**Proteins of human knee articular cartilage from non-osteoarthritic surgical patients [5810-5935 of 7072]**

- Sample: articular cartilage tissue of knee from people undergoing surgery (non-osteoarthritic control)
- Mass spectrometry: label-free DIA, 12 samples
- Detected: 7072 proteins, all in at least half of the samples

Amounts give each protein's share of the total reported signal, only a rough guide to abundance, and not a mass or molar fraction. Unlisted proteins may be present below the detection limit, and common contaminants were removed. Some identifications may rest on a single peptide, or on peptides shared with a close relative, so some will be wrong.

{"rank": 5810, "symbol": "VWA8", "protein name": "von Willebrand factor A domain-containing protein 8", "abundance (ppm)": 4.4}
{"rank": 5811, "symbol": "DIP2B", "protein name": "Disco-interacting protein 2 homolog B", "abundance (ppm)": 4.4}
{"rank": 5812, "symbol": "SYNE2", "protein name": "Nesprin-2", "abundance (ppm)": 4.4}
{"rank": 5813, "symbol": "ASCC1", "protein name": "Activating signal cointegrator 1 complex subunit 1", "abundance (ppm)": 4.4}
{"rank": 5814, "symbol": "AKAP8L", "protein name": "A-kinase anchor protein 8-like", "abundance (ppm)": 4.4}
{"rank": 5815, "symbol": "PHF3", "protein name": "PHD finger protein 3", "abundance (ppm)": 4.4}
{"rank": 5816, "symbol": "LCLAT1", "protein name": "Lysocardiolipin acyltransferase 1", "abundance (ppm)": 4.4}
{"rank": 5817, "symbol": "ZC3HC1", "protein name": "Zinc finger C3HC-type protein 1", "abundance (ppm)": 4.3}
{"rank": 5818, "symbol": "ANO1", "protein name": "Anoctamin-1", "abundance (ppm)": 4.3}
{"rank": 5819, "symbol": "ELOVL1", "protein name": "Very long chain fatty acid elongase 1", "abundance (ppm)": 4.3}
{"rank": 5820, "symbol": "PDCD2L", "protein name": "Programmed cell death protein 2-like", "abundance (ppm)": 4.3}
{"rank": 5821, "symbol": "SNX15", "protein name": "Sorting nexin-15", "abundance (ppm)": 4.3}
{"rank": 5822, "symbol": "ENTR1", "protein name": "Endosome-associated-trafficking regulator 1", "abundance (ppm)": 4.3}
{"rank": 5823, "symbol": "LSG1", "protein name": "Large subunit GTPase 1 homolog", "abundance (ppm)": 4.3}
{"rank": 5824, "symbol": "TRIO", "protein name": "Triple functional domain protein", "abundance (ppm)": 4.3}
{"rank": 5825, "symbol": "ATG101", "protein name": "Autophagy-related protein 101", "abundance (ppm)": 4.3}
{"rank": 5826, "symbol": "FTSJ3", "protein name": "pre-rRNA 2'-O-ribose RNA methyltransferase FTSJ3", "abundance (ppm)": 4.3}
{"rank": 5827, "symbol": "EXOSC3", "protein name": "Exosome complex component RRP40", "abundance (ppm)": 4.3}
{"rank": 5828, "symbol": "FADD", "protein name": "FAS-associated death domain protein", "abundance (ppm)": 4.3}
{"rank": 5829, "symbol": "PAFAH2", "protein name": "Platelet-activating factor acetylhydrolase 2, cytoplasmic", "abundance (ppm)": 4.3}
{"rank": 5830, "symbol": "AAMP", "protein name": "Angio-associated migratory cell protein", "abundance (ppm)": 4.3}
{"rank": 5831, "symbol": "TTC21B", "protein name": "Tetratricopeptide repeat protein 21B", "abundance (ppm)": 4.3}
{"rank": 5832, "symbol": "SPN", "protein name": "Leukosialin", "abundance (ppm)": 4.3}
{"rank": 5833, "symbol": "AP5M1", "protein name": "AP-5 complex subunit mu-1", "abundance (ppm)": 4.3}
{"rank": 5834, "symbol": "DHX37", "protein name": "Probable ATP-dependent RNA helicase DHX37", "abundance (ppm)": 4.3}
{"rank": 5835, "symbol": "MGAT2", "protein name": "Alpha-1,6-mannosyl-glycoprotein 2-beta-N-acetylglucosaminyltransferase", "abundance (ppm)": 4.3}
{"rank": 5836, "symbol": "PEX11B", "protein name": "Peroxisomal membrane protein 11B", "abundance (ppm)": 4.3}
{"rank": 5837, "symbol": "SLC35B4", "protein name": "Nucleotide sugar transporter SLC35B4", "abundance (ppm)": 4.3}
{"rank": 5838, "symbol": "CCDC43", "protein name": "Coiled-coil domain-containing protein 43", "abundance (ppm)": 4.3}
{"rank": 5839, "symbol": "IGSF10", "protein name": "Immunoglobulin superfamily member 10", "abundance (ppm)": 4.3}
{"rank": 5840, "symbol": "UBAP1", "protein name": "Ubiquitin-associated protein 1", "abundance (ppm)": 4.3}
{"rank": 5841, "symbol": "PPP2R1B", "protein name": "Serine/threonine-protein phosphatase 2A 65 kDa regulatory subunit A beta isoform", "abundance (ppm)": 4.3}
{"rank": 5842, "symbol": "SMARCAL1", "protein name": "SWI/SNF-related matrix-associated actin-dependent regulator of chromatin subfamily A-like protein 1", "abundance (ppm)": 4.3}
{"rank": 5843, "symbol": "MEPCE", "protein name": "7SK snRNA methylphosphate capping enzyme", "abundance (ppm)": 4.2}
{"rank": 5844, "symbol": "RRP1", "protein name": "Ribosomal RNA processing protein 1 homolog A", "abundance (ppm)": 4.2}
{"rank": 5845, "symbol": "DOP1B", "protein name": "Protein DOP1B", "abundance (ppm)": 4.2}
{"rank": 5846, "symbol": "FOXRED1", "protein name": "FAD-dependent oxidoreductase domain-containing protein 1", "abundance (ppm)": 4.2}
{"rank": 5847, "symbol": "RASAL3", "protein name": "RAS protein activator like-3", "abundance (ppm)": 4.2}
{"rank": 5848, "symbol": "SRBD1", "protein name": "S1 RNA-binding domain-containing protein 1", "abundance (ppm)": 4.2}
{"rank": 5849, "symbol": "RNF14", "protein name": "E3 ubiquitin-protein ligase RNF14", "abundance (ppm)": 4.2}
{"rank": 5850, "symbol": "CDH6", "protein name": "Cadherin-6", "abundance (ppm)": 4.2}
{"rank": 5851, "symbol": "OCRL", "protein name": "Inositol polyphosphate 5-phosphatase OCRL", "abundance (ppm)": 4.2}
{"rank": 5852, "symbol": "MRPL18", "protein name": "Large ribosomal subunit protein uL18m", "abundance (ppm)": 4.2}
{"rank": 5853, "symbol": "PPIL3", "protein name": "Peptidyl-prolyl cis-trans isomerase-like 3", "abundance (ppm)": 4.2}
{"rank": 5854, "symbol": "PTPRD", "protein name": "Receptor-type tyrosine-protein phosphatase delta", "abundance (ppm)": 4.2}
{"rank": 5855, "symbol": "MRPS5", "protein name": "Small ribosomal subunit protein uS5m", "abundance (ppm)": 4.2}
{"rank": 5856, "symbol": "HOXC10", "protein name": "Homeobox protein Hox-C10", "abundance (ppm)": 4.2}
{"rank": 5857, "symbol": "SASH1", "protein name": "SAM and SH3 domain-containing protein 1", "abundance (ppm)": 4.2}
{"rank": 5858, "symbol": "MAD2L1BP", "protein name": "MAD2L1-binding protein", "abundance (ppm)": 4.2}
{"rank": 5859, "symbol": "AKAP1", "protein name": "A-kinase anchor protein 1, mitochondrial", "abundance (ppm)": 4.2}
{"rank": 5860, "symbol": "MSANTD2", "protein name": "Myb/SANT-like DNA-binding domain-containing protein 2", "abundance (ppm)": 4.2}
{"rank": 5861, "symbol": "DNAJC21", "protein name": "DnaJ homolog subfamily C member 21", "abundance (ppm)": 4.2}
{"rank": 5862, "symbol": "IGHV3-35", "protein name": "Probable non-functional immunoglobulin heavy variable 3-35", "abundance (ppm)": 4.2}
{"rank": 5863, "symbol": "MRPL13", "protein name": "Large ribosomal subunit protein uL13m", "abundance (ppm)": 4.2}
{"rank": 5864, "symbol": "SNAP29", "protein name": "Synaptosomal-associated protein 29", "abundance (ppm)": 4.2}
{"rank": 5865, "symbol": "ACBD5", "protein name": "Acyl-CoA-binding domain-containing protein 5", "abundance (ppm)": 4.1}
{"rank": 5866, "symbol": "TBC1D1", "protein name": "TBC1 domain family member 1", "abundance (ppm)": 4.1}
{"rank": 5867, "symbol": "TTC5", "protein name": "Tetratricopeptide repeat protein 5", "abundance (ppm)": 4.1}
{"rank": 5868, "symbol": "TTYH3", "protein name": "Protein tweety homolog 3", "abundance (ppm)": 4.1}
{"rank": 5869, "symbol": "SPIN1", "protein name": "Spindlin-1", "abundance (ppm)": 4.1}
{"rank": 5870, "symbol": "GTF3C3", "protein name": "General transcription factor 3C polypeptide 3", "abundance (ppm)": 4.1}
{"rank": 5871, "symbol": "CRYBB1", "protein name": "Beta-crystallin B1", "abundance (ppm)": 4.1}
{"rank": 5872, "symbol": "CENPB", "protein name": "Major centromere autoantigen B", "abundance (ppm)": 4.1}
{"rank": 5873, "symbol": "ZEB2", "protein name": "Zinc finger E-box-binding homeobox 2", "abundance (ppm)": 4.1}
{"rank": 5874, "symbol": "SLC4A1AP", "protein name": "Kanadaptin", "abundance (ppm)": 4.1}
{"rank": 5875, "symbol": "NOL7", "protein name": "U3 small nucleolar RNA-associated protein NOL7", "abundance (ppm)": 4.1}
{"rank": 5876, "symbol": "PLEKHA5", "protein name": "Pleckstrin homology domain-containing family A member 5", "abundance (ppm)": 4.1}
{"rank": 5877, "symbol": "RBM26", "protein name": "RNA-binding protein 26", "abundance (ppm)": 4.1}
{"rank": 5878, "symbol": "FDX1", "protein name": "Adrenodoxin, mitochondrial", "abundance (ppm)": 4.1}
{"rank": 5879, "symbol": "TPST2", "protein name": "Protein-tyrosine sulfotransferase 2", "abundance (ppm)": 4.1}
{"rank": 5880, "symbol": "RILPL2", "protein name": "RILP-like protein 2", "abundance (ppm)": 4.1}
{"rank": 5881, "symbol": "PLCB1", "protein name": "1-phosphatidylinositol 4,5-bisphosphate phosphodiesterase beta-1", "abundance (ppm)": 4.1}
{"rank": 5882, "symbol": "NOP14", "protein name": "Nucleolar protein 14", "abundance (ppm)": 4.1}
{"rank": 5883, "symbol": "TBCK", "protein name": "TBC domain-containing protein kinase-like protein", "abundance (ppm)": 4.1}
{"rank": 5884, "symbol": "MXRA7", "protein name": "Matrix-remodeling-associated protein 7", "abundance (ppm)": 4.1}
{"rank": 5885, "symbol": "OSBPL10", "protein name": "Oxysterol-binding protein-related protein 10", "abundance (ppm)": 4.1}
{"rank": 5886, "symbol": "PIK3C2A", "protein name": "Phosphatidylinositol 4-phosphate 3-kinase C2 domain-containing subunit alpha", "abundance (ppm)": 4.1}
{"rank": 5887, "symbol": "TSC2", "protein name": "Tuberin", "abundance (ppm)": 4.1}
{"rank": 5888, "symbol": "TXNDC9", "protein name": "Thioredoxin domain-containing protein 9", "abundance (ppm)": 4.1}
{"rank": 5889, "symbol": "RXRA", "protein name": "Retinoic acid receptor RXR-alpha", "abundance (ppm)": 4.1}
{"rank": 5890, "symbol": "AKAP10", "protein name": "A-kinase anchor protein 10, mitochondrial", "abundance (ppm)": 4.1}
{"rank": 5891, "symbol": "KRIT1", "protein name": "Krev interaction trapped protein 1", "abundance (ppm)": 4.1}
{"rank": 5892, "symbol": "MAPKAPK3", "protein name": "MAP kinase-activated protein kinase 3", "abundance (ppm)": 4.1}
{"rank": 5893, "symbol": "MLKL", "protein name": "Mixed lineage kinase domain-like protein", "abundance (ppm)": 4.1}
{"rank": 5894, "symbol": "LCAT", "protein name": "Phosphatidylcholine-sterol acyltransferase", "abundance (ppm)": 4.1}
{"rank": 5895, "symbol": "SGPP1", "protein name": "Sphingosine-1-phosphate phosphatase 1", "abundance (ppm)": 4.1}
{"rank": 5896, "symbol": "BRI3BP", "protein name": "BRI3-binding protein", "abundance (ppm)": 4.1}
{"rank": 5897, "symbol": "OSBPL5", "protein name": "Oxysterol-binding protein-related protein 5", "abundance (ppm)": 4.1}
{"rank": 5898, "symbol": "AAAS", "protein name": "Aladin", "abundance (ppm)": 4.1}
{"rank": 5899, "symbol": "ATP6V0A2", "protein name": "V-type proton ATPase 116 kDa subunit a 2", "abundance (ppm)": 4}
{"rank": 5900, "symbol": "OMA1", "protein name": "Metalloendopeptidase OMA1, mitochondrial", "abundance (ppm)": 4}
{"rank": 5901, "symbol": "ERBIN", "protein name": "Erbin", "abundance (ppm)": 4}
{"rank": 5902, "symbol": "VAV3", "protein name": "Guanine nucleotide exchange factor VAV3", "abundance (ppm)": 4}
{"rank": 5903, "symbol": "SHARPIN", "protein name": "Sharpin", "abundance (ppm)": 4}
{"rank": 5904, "symbol": "RBMS1", "protein name": "RNA-binding motif, single-stranded-interacting protein 1", "abundance (ppm)": 4}
{"rank": 5905, "symbol": "VNN2", "protein name": "Pantetheine hydrolase VNN2", "abundance (ppm)": 4}
{"rank": 5906, "symbol": "GLRX5", "protein name": "Glutaredoxin-related protein 5, mitochondrial", "abundance (ppm)": 4}
{"rank": 5907, "symbol": "POLI", "protein name": "DNA polymerase iota", "abundance (ppm)": 4}
{"rank": 5908, "symbol": "EGLN1", "protein name": "Egl nine homolog 1", "abundance (ppm)": 4}
{"rank": 5909, "symbol": "GAMT", "protein name": "Guanidinoacetate N-methyltransferase", "abundance (ppm)": 4}
{"rank": 5910, "symbol": "YLPM1", "protein name": "YLP motif-containing protein 1", "abundance (ppm)": 4}
{"rank": 5911, "symbol": "BTBD2", "protein name": "BTB/POZ domain-containing protein 2", "abundance (ppm)": 4}
{"rank": 5912, "symbol": "MEN1", "protein name": "Menin", "abundance (ppm)": 4}
{"rank": 5913, "symbol": "RPAP3", "protein name": "RNA polymerase II-associated protein 3", "abundance (ppm)": 4}
{"rank": 5914, "symbol": "SLC2A5", "protein name": "Solute carrier family 2, facilitated glucose transporter member 5", "abundance (ppm)": 4}
{"rank": 5915, "symbol": "PARS2", "protein name": "Probable proline--tRNA ligase, mitochondrial", "abundance (ppm)": 4}
{"rank": 5916, "symbol": "MAP3K2", "protein name": "Mitogen-activated protein kinase kinase kinase 2", "abundance (ppm)": 4}
{"rank": 5917, "symbol": "C2CD2L", "protein name": "Phospholipid transfer protein C2CD2L", "abundance (ppm)": 4}
{"rank": 5918, "symbol": "NOP2", "protein name": "28S rRNA (cytosine(4447)-C(5))-methyltransferase", "abundance (ppm)": 4}
{"rank": 5919, "symbol": "SAMD9", "protein name": "Sterile alpha motif domain-containing protein 9", "abundance (ppm)": 4}
{"rank": 5920, "symbol": "BOP1", "protein name": "Ribosome biogenesis protein BOP1", "abundance (ppm)": 4}
{"rank": 5921, "symbol": "LIMK1", "protein name": "LIM domain kinase 1", "abundance (ppm)": 4}
{"rank": 5922, "symbol": "BCCIP", "protein name": "BRCA2 and CDKN1A-interacting protein", "abundance (ppm)": 4}
{"rank": 5923, "symbol": "DUSP12", "protein name": "Dual specificity protein phosphatase 12", "abundance (ppm)": 4}
{"rank": 5924, "symbol": "CCDC97", "protein name": "Coiled-coil domain-containing protein 97", "abundance (ppm)": 4}
{"rank": 5925, "symbol": "MAP2", "protein name": "Microtubule-associated protein 2", "abundance (ppm)": 4}
{"rank": 5926, "symbol": "SMG9", "protein name": "Nonsense-mediated mRNA decay factor SMG9", "abundance (ppm)": 4}
{"rank": 5927, "symbol": "GID8", "protein name": "Glucose-induced degradation protein 8 homolog", "abundance (ppm)": 4}
{"rank": 5928, "symbol": "TGFBR2", "protein name": "TGF-beta receptor type-2", "abundance (ppm)": 4}
{"rank": 5929, "symbol": "PHLDB2", "protein name": "Pleckstrin homology-like domain family B member 2", "abundance (ppm)": 4}
{"rank": 5930, "symbol": "A4GALT", "protein name": "Lactosylceramide 4-alpha-galactosyltransferase", "abundance (ppm)": 4}
{"rank": 5931, "symbol": "SMIM5", "protein name": "Small integral membrane protein 5", "abundance (ppm)": 4}
{"rank": 5932, "symbol": "KCNMA1", "protein name": "Calcium-activated potassium channel subunit alpha-1", "abundance (ppm)": 4}
{"rank": 5933, "symbol": "GANC", "protein name": "Neutral alpha-glucosidase C", "abundance (ppm)": 4}
{"rank": 5934, "symbol": "PTPRJ", "protein name": "Receptor-type tyrosine-protein phosphatase eta", "abundance (ppm)": 4}
{"rank": 5935, "symbol": "LRCH4", "protein name": "Leucine-rich repeat and calponin homology domain-containing protein 4", "abundance (ppm)": 4}